Mus musculus Igkv2-109, Immunoglobulin kappa variable 2-109 [A0A075B5K6]

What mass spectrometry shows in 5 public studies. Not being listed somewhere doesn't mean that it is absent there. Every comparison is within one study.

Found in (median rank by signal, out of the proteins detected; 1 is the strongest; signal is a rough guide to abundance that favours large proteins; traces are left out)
- bloodstream-form parasites (Trypanosoma brucei brucei with Mus musculus) | no. 510 of 5300 (1 study)
- blood plasma | no. 410 of 700 (2 studies, 180 to 640)
- intestine | no. 5200 of 8000 (1 study)
- stomach | no. 5200 of 7700 (1 study)
- lung | no. 5300 of 7900 (1 study)

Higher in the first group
- 4 weeks vs 1 week of age, in spleen of C57BL/6J mice: 3.9× (n=10)